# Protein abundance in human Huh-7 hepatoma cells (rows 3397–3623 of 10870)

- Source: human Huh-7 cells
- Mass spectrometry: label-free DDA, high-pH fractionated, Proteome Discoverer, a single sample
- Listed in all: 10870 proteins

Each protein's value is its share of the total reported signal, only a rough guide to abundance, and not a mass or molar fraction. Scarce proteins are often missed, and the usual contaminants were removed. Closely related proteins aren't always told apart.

| rank | gene | name | abundance (ppm) |
| --- | --- | --- | --- |
| 3397 | TOLLIP | Toll-interacting protein | 33 |
| 3398 | SEC11A | Signal peptidase complex catalytic subunit SEC11A | 32 |
| 3399 | EIF4E2 | Eukaryotic translation initiation factor 4E type 2 | 32 |
| 3400 | TRAPPC6B | Trafficking protein particle complex subunit 6B | 32 |
| 3401 | PRDM2 | PR domain zinc finger protein 2 | 32 |
| 3402 | SPAG7 | Sperm-associated antigen 7 | 32 |
| 3403 | SYNRG | Synergin gamma | 32 |
| 3404 | TAOK1 | Serine/threonine-protein kinase TAO1 | 32 |
| 3405 | SLAIN2 | SLAIN motif-containing protein 2 | 32 |
| 3406 | ZMYM4 | Zinc finger MYM-type protein 4 | 32 |
| 3407 | DOCK6 | Dedicator of cytokinesis protein 6 | 32 |
| 3408 | ALG5 | Dolichyl-phosphate beta-glucosyltransferase | 32 |
| 3409 | TDRD7 | Tudor domain-containing protein 7 | 32 |
| 3410 | TCIRG1 | V-type proton ATPase 116 kDa subunit a 3 | 32 |
| 3411 | RHPN2 | Rhophilin-2 | 32 |
| 3412 | CPM | Carboxypeptidase M | 32 |
| 3413 | CDCA8 | Borealin | 32 |
| 3414 | ARHGEF40 | Rho guanine nucleotide exchange factor 40 | 32 |
| 3415 | TIMM23B | Mitochondrial import inner membrane translocase subunit Tim23B | 32 |
| 3416 | PHLDB3 | Pleckstrin homology-like domain family B member 3 | 32 |
| 3417 | RNF31 | E3 ubiquitin-protein ligase RNF31 | 32 |
| 3418 | TDRD3 | Tudor domain-containing protein 3 | 32 |
| 3419 | ISYNA1 | Inositol-3-phosphate synthase 1 | 32 |
| 3420 | OS9 | Protein OS-9 | 32 |
| 3421 | UBXN6 | UBX domain-containing protein 6 | 32 |
| 3422 | TOR4A | Torsin-4A | 32 |
| 3423 | NCK1 | SH2/SH3 adapter protein NCK1 | 32 |
| 3424 | C8orf82 | UPF0598 protein C8orf82 | 32 |
| 3425 | CFDP1 | Craniofacial development protein 1 | 32 |
| 3426 | C15orf39 | Uncharacterized protein C15orf39 | 32 |
| 3427 | MRPL44 | Large ribosomal subunit protein mL44 | 32 |
| 3428 | AURKA | Aurora kinase A | 32 |
| 3429 | CHEK2 | Serine/threonine-protein kinase Chk2 | 32 |
| 3430 | AACS | Acetoacetyl-CoA synthetase | 32 |
| 3431 | PHC2 | Polyhomeotic-like protein 2 | 32 |
| 3432 | MVP | Major vault protein | 32 |
| 3433 | METTL13 | eEF1A lysine and N-terminal methyltransferase | 32 |
| 3434 | EMC3 | ER membrane protein complex subunit 3 | 32 |
| 3435 | MBOAT7 | Membrane-bound acylglycerophosphatidylinositol O-acyltransferase MBOAT7 | 32 |
| 3436 | NAA20 | N-alpha-acetyltransferase 20 | 32 |
| 3437 | PTRH2 | Peptidyl-tRNA hydrolase 2, mitochondrial | 32 |
| 3438 | TBC1D22A | TBC1 domain family member 22A | 32 |
| 3439 | GMFB | Glia maturation factor beta | 32 |
| 3440 | AGFG2 | Arf-GAP domain and FG repeat-containing protein 2 | 32 |
| 3441 | LMF2 | Lipase maturation factor 2 | 32 |
| 3442 | URB2 | Unhealthy ribosome biogenesis protein 2 homolog | 32 |
| 3443 | PPM1F | Protein phosphatase 1F | 32 |
| 3444 | SBNO1 | Protein strawberry notch homolog 1 | 32 |
| 3445 | CORO1A | Coronin-1A | 32 |
| 3446 | DNMT3A | DNA (cytosine-5)-methyltransferase 3A | 32 |
| 3447 | DCLK1 | Serine/threonine-protein kinase DCLK1 | 32 |
| 3448 | MMTAG2 | Multiple myeloma tumor-associated protein 2 | 32 |
| 3449 | MET | Hepatocyte growth factor receptor | 32 |
| 3450 | BUB1B | Mitotic checkpoint serine/threonine-protein kinase BUB1 beta | 32 |
| 3451 | TAF4 | Transcription initiation factor TFIID subunit 4 | 32 |
| 3452 | KMT2A | Histone-lysine N-methyltransferase 2A | 32 |
| 3453 | TBCD | Tubulin-specific chaperone D | 32 |
| 3454 | MTPAP | Poly(A) RNA polymerase, mitochondrial | 31 |
| 3455 | ELL | RNA polymerase II elongation factor ELL | 31 |
| 3456 | PAXX | Protein PAXX | 31 |
| 3457 | TMED1 | Transmembrane emp24 domain-containing protein 1 | 31 |
| 3458 | RBMS2 | RNA-binding motif, single-stranded-interacting protein 2 | 31 |
| 3459 | TBC1D10B | TBC1 domain family member 10B | 31 |
| 3460 | DIAPH2 | Protein diaphanous homolog 2 | 31 |
| 3461 | RMDN3 | Regulator of microtubule dynamics protein 3 | 31 |
| 3462 | STAM | Signal transducing adapter molecule 1 | 31 |
| 3463 | ENSA | Alpha-endosulfine | 31 |
| 3464 | YJU2 | Splicing factor YJU2 | 31 |
| 3465 | CYP20A1 | Cytochrome P450 20A1 | 31 |
| 3466 | POLR1E | DNA-directed RNA polymerase I subunit RPA49 | 31 |
| 3467 | PTPN12 | Tyrosine-protein phosphatase non-receptor type 12 | 31 |
| 3468 | RB1CC1 | RB1-inducible coiled-coil protein 1 | 31 |
| 3469 | ITSN2 | Intersectin-2 | 31 |
| 3470 | H6PD | GDH/6PGL endoplasmic bifunctional protein | 31 |
| 3471 | RAD18 | E3 ubiquitin-protein ligase RAD18 | 31 |
| 3472 | RMDN1 | Regulator of microtubule dynamics protein 1 | 31 |
| 3473 | WDR6 | tRNA (34-2'-O)-methyltransferase regulator WDR6 | 31 |
| 3474 | PAK1IP1 | p21-activated protein kinase-interacting protein 1 | 31 |
| 3475 | SAP130 | Histone deacetylase complex subunit SAP130 | 31 |
| 3476 | OXA1L | Mitochondrial inner membrane protein OXA1L | 31 |
| 3477 | PPP1R14B | Protein phosphatase 1 regulatory subunit 14B | 31 |
| 3478 | SDAD1 | Protein SDA1 homolog | 31 |
| 3479 | NOL9 | Polynucleotide 5'-hydroxyl-kinase NOL9 | 31 |
| 3480 | TESK2 | Dual specificity testis-specific protein kinase 2 | 31 |
| 3481 | MYD88 | Myeloid differentiation primary response protein MyD88 | 31 |
| 3482 | TTI1 | TELO2-interacting protein 1 homolog | 31 |
| 3483 | AFG2B | ATPase family gene 2 protein homolog B | 31 |
| 3484 | RAPH1 | Ras-associated and pleckstrin homology domains-containing protein 1 | 31 |
| 3485 | PRKCD | Protein kinase C delta type | 31 |
| 3486 | FAM169A | Soluble lamin-associated protein of 75 kDa | 31 |
| 3487 | TMEM106B | Transmembrane protein 106B | 31 |
| 3488 | OAS3 | 2'-5'-oligoadenylate synthase 3 | 31 |
| 3489 | ZHX2 | Zinc fingers and homeoboxes protein 2 | 31 |
| 3490 | PHKA2 | Phosphorylase b kinase regulatory subunit alpha, liver isoform | 31 |
| 3491 | LAMB2 | Laminin subunit beta-2 | 31 |
| 3492 | PTAR1 | Protein prenyltransferase alpha subunit repeat-containing protein 1 | 31 |
| 3493 | ATG4B | Cysteine protease ATG4B | 31 |
| 3494 | MGMT | Methylated-DNA--protein-cysteine methyltransferase | 31 |
| 3495 | MAPRE3 | Microtubule-associated protein RP/EB family member 3 | 31 |
| 3496 | CHMP2A | Charged multivesicular body protein 2a | 31 |
| 3497 | DOCK5 | Dedicator of cytokinesis protein 5 | 31 |
| 3498 | APOBEC3C | DNA dC->dU-editing enzyme APOBEC-3C | 31 |
| 3499 | WDR13 | WD repeat-containing protein 13 | 31 |
| 3500 | PHLDA1 | Pleckstrin homology-like domain family A member 1 | 31 |
| 3501 | SMIM20 | Small integral membrane protein 20 | 30 |
| 3502 | RAB10 | Ras-related protein Rab-10 | 30 |
| 3503 | ORC4 | Origin recognition complex subunit 4 | 30 |
| 3504 | NDUFS7 | NADH dehydrogenase [ubiquinone] iron-sulfur protein 7, mitochondrial | 30 |
| 3505 | PHRF1 | PHD and RING finger domain-containing protein 1 | 30 |
| 3506 | HAUS1 | HAUS augmin-like complex subunit 1 | 30 |
| 3507 | TTC38 | Tetratricopeptide repeat protein 38 | 30 |
| 3508 | ERGIC3 | Endoplasmic reticulum-Golgi intermediate compartment protein 3 | 30 |
| 3509 | GNB1L | Guanine nucleotide-binding protein subunit beta-like protein 1 | 30 |
| 3510 | SLC20A2 | Sodium-dependent phosphate transporter 2 | 30 |
| 3511 | RABGEF1 | Rab5 GDP/GTP exchange factor | 30 |
| 3512 | NUMB | Protein numb homolog | 30 |
| 3513 | PPFIBP2 | Liprin-beta-2 | 30 |
| 3514 | TTC9C | Tetratricopeptide repeat protein 9C | 30 |
| 3515 | POLR2G | DNA-directed RNA polymerase II subunit RPB7 | 30 |
| 3516 | NDOR1 | NADPH-dependent diflavin oxidoreductase 1 | 30 |
| 3517 | ZC3H7B | Zinc finger CCCH domain-containing protein 7B | 30 |
| 3518 | RBM33 | RNA-binding protein 33 | 30 |
| 3519 | ABHD11 | sn-1-specific diacylglycerol lipase ABHD11 | 30 |
| 3520 | LGALS1 | Galectin-1 | 30 |
| 3521 | RAB9A | Ras-related protein Rab-9A | 30 |
| 3522 | AGAP1 | Arf-GAP with GTPase, ANK repeat and PH domain-containing protein 1 | 30 |
| 3523 | NFIA | Nuclear factor 1 A-type | 30 |
| 3524 | SORL1 | Sortilin-related receptor | 30 |
| 3525 | IMP3 | U3 small nucleolar ribonucleoprotein protein IMP3 | 30 |
| 3526 | TMEM245 | Transmembrane protein 245 | 30 |
| 3527 | STK38L | Serine/threonine-protein kinase 38-like | 30 |
| 3528 | RALA | Ras-related protein Ral-A | 30 |
| 3529 | IPO11 | Importin-11 | 30 |
| 3530 | PCYT1A | Choline-phosphate cytidylyltransferase A | 30 |
| 3531 | SCML2 | Sex comb on midleg-like protein 2 | 30 |
| 3532 | HGFAC | Hepatocyte growth factor activator serine protease | 30 |
| 3533 | TBC1D23 | TBC1 domain family member 23 | 30 |
| 3534 | TSC1 | Hamartin | 30 |
| 3535 | ANK2 | Ankyrin-2 | 30 |
| 3536 | CDC42BPA | Serine/threonine-protein kinase MRCK alpha | 30 |
| 3537 | STK24 | Serine/threonine-protein kinase 24 | 30 |
| 3538 | PRPF38A | Pre-mRNA-splicing factor 38A | 30 |
| 3539 | DVL2 | Segment polarity protein dishevelled homolog DVL-2 | 30 |
| 3540 | NEDD4 | E3 ubiquitin-protein ligase NEDD4 | 30 |
| 3541 | KIFBP | KIF-binding protein | 30 |
| 3542 | POLE | DNA polymerase epsilon catalytic subunit A | 30 |
| 3543 | CHST9 | Carbohydrate sulfotransferase 9 | 30 |
| 3544 | GPX1 | Glutathione peroxidase 1 | 30 |
| 3545 | MDP1 | Magnesium-dependent phosphatase 1 | 30 |
| 3546 | ACAD11 | Acyl-CoA dehydrogenase family member 11 | 30 |
| 3547 | CDK5RAP1 | Mitochondrial tRNA methylthiotransferase CDK5RAP1 | 30 |
| 3548 | ZNRD2 | Protein ZNRD2 | 30 |
| 3549 | MRPL18 | Large ribosomal subunit protein uL18m | 30 |
| 3550 | RIOK1 | Serine/threonine-protein kinase RIO1 | 30 |
| 3551 | MAGI3 | Membrane-associated guanylate kinase, WW and PDZ domain-containing protein 3 | 30 |
| 3552 | WRNIP1 | ATPase WRNIP1 | 30 |
| 3553 | ERMP1 | Endoplasmic reticulum metallopeptidase 1 | 30 |
| 3554 | LRCH4 | Leucine-rich repeat and calponin homology domain-containing protein 4 | 30 |
| 3555 | UBLCP1 | Ubiquitin-like domain-containing CTD phosphatase 1 | 30 |
| 3556 | GTF3C3 | General transcription factor 3C polypeptide 3 | 30 |
| 3557 | WRN | Bifunctional 3'-5' exonuclease/ATP-dependent helicase WRN | 30 |
| 3558 | UFSP2 | Ufm1-specific protease 2 | 30 |
| 3559 | ARFIP2 | Arfaptin-2 | 30 |
| 3560 | PDE6D | Retinal rod rhodopsin-sensitive cGMP 3',5'-cyclic phosphodiesterase subunit delta | 30 |
| 3561 | STAG1 | Cohesin subunit SA-1 | 30 |
| 3562 | MRPL40 | Large ribosomal subunit protein mL40 | 30 |
| 3563 | MICAL1 | [F-actin]-monooxygenase MICAL1 | 30 |
| 3564 | ORC5 | Origin recognition complex subunit 5 | 30 |
| 3565 | XPNPEP3 | Xaa-Pro aminopeptidase 3 | 30 |
| 3566 | PHYH | Phytanoyl-CoA dioxygenase, peroxisomal | 30 |
| 3567 | PHKB | Phosphorylase b kinase regulatory subunit beta | 29 |
| 3568 | MALT1 | Mucosa-associated lymphoid tissue lymphoma translocation protein 1 | 29 |
| 3569 | TCEA3 | Transcription elongation factor A protein 3 | 29 |
| 3570 | ARL6IP4 | ADP-ribosylation factor-like protein 6-interacting protein 4 | 29 |
| 3571 | RBBP5 | Retinoblastoma-binding protein 5 | 29 |
| 3572 | GOSR1 | Golgi SNAP receptor complex member 1 | 29 |
| 3573 | SETD1A | Histone-lysine N-methyltransferase SETD1A | 29 |
| 3574 | CWC22 | Pre-mRNA-splicing factor CWC22 homolog | 29 |
| 3575 | TP53BP2 | Apoptosis-stimulating of p53 protein 2 | 29 |
| 3576 | DAXX | Death domain-associated protein 6 | 29 |
| 3577 | RANBP6 | Ran-binding protein 6 | 29 |
| 3578 | MRPL53 | Large ribosomal subunit protein mL53 | 29 |
| 3579 | MICALL1 | MICAL-like protein 1 | 29 |
| 3580 | CRYBG1 | Beta/gamma crystallin domain-containing protein 1 | 29 |
| 3581 | MAP1LC3B | Microtubule-associated protein 1 light chain 3 beta | 29 |
| 3582 | NUSAP1 | Nucleolar and spindle-associated protein 1 | 29 |
| 3583 | BEND3 | BEN domain-containing protein 3 | 29 |
| 3584 | USP36 | Ubiquitin carboxyl-terminal hydrolase 36 | 29 |
| 3585 | RTN4IP1 | NAD(P)H oxidoreductase RTN4IP1, mitochondrial | 29 |
| 3586 | ARRB1 | Beta-arrestin-1 | 29 |
| 3587 | EED | Polycomb protein EED | 29 |
| 3588 | TMEM87A | Transmembrane protein 87A | 29 |
| 3589 | TMEM126A | Transmembrane protein 126A | 29 |
| 3590 | DNAJC19 | Mitochondrial import inner membrane translocase subunit TIM14 | 29 |
| 3591 | MAP2K3 | Dual specificity mitogen-activated protein kinase kinase 3 | 29 |
| 3592 | TERF2 | Telomeric repeat-binding factor 2 | 29 |
| 3593 | NKTR | NK-tumor recognition protein | 29 |
| 3594 | ZNF444 | Zinc finger protein 444 | 29 |
| 3595 | ZKSCAN1 | Zinc finger protein with KRAB and SCAN domains 1 | 29 |
| 3596 | DNMBP | Dynamin-binding protein | 29 |
| 3597 | TMPPE | Transmembrane protein with metallophosphoesterase domain | 29 |
| 3598 | MRPL28 | Large ribosomal subunit protein bL28m | 29 |
| 3599 | APIP | Methylthioribulose-1-phosphate dehydratase | 29 |
| 3600 | VPS53 | Vacuolar protein sorting-associated protein 53 homolog | 29 |
| 3601 | VPS26B | Vacuolar protein sorting-associated protein 26B | 29 |
| 3602 | ZFYVE26 | Zinc finger FYVE domain-containing protein 26 | 29 |
| 3603 | TRIM5 | Tripartite motif-containing protein 5 | 29 |
| 3604 | MTIF2 | Translation initiation factor IF-2, mitochondrial | 29 |
| 3605 | SH3PXD2B | SH3 and PX domain-containing protein 2B | 29 |
| 3606 | PITPNM1 | Membrane-associated phosphatidylinositol transfer protein 1 | 29 |
| 3607 | MOCS2 | Molybdopterin synthase catalytic subunit | 28 |
| 3608 | MTARC2 | Mitochondrial amidoxime reducing component 2 | 28 |
| 3609 | CCDC88C | Protein Daple | 28 |
| 3610 | PTRHD1 | Putative peptidyl-tRNA hydrolase PTRHD1 | 28 |
| 3611 | POLB | DNA polymerase beta | 28 |
| 3612 | VPS18 | Vacuolar protein sorting-associated protein 18 homolog | 28 |
| 3613 | PHAX | Phosphorylated adapter RNA export protein | 28 |
| 3614 | EEPD1 | Endonuclease/exonuclease/phosphatase family domain-containing protein 1 | 28 |
| 3615 | NUP42 | Nucleoporin NUP42 | 28 |
| 3616 | WDR62 | WD repeat-containing protein 62 | 28 |
| 3617 | SNX17 | Sorting nexin-17 | 28 |
| 3618 | SMARCAD1 | SWI/SNF-related matrix-associated actin-dependent regulator of chromatin subfamily A containing DEAD/H box 1 | 28 |
| 3619 | ANGPTL3 | Angiopoietin-related protein 3 | 28 |
| 3620 | EIF1AX | Eukaryotic translation initiation factor 1A, X-chromosomal | 28 |
| 3621 | FNTA | Protein farnesyltransferase/geranylgeranyltransferase type-1 subunit alpha | 28 |
| 3622 | SHCBP1 | SHC SH2 domain-binding protein 1 | 28 |
| 3623 | OXSM | 3-oxoacyl-[acyl-carrier-protein] synthase, mitochondrial | 28 |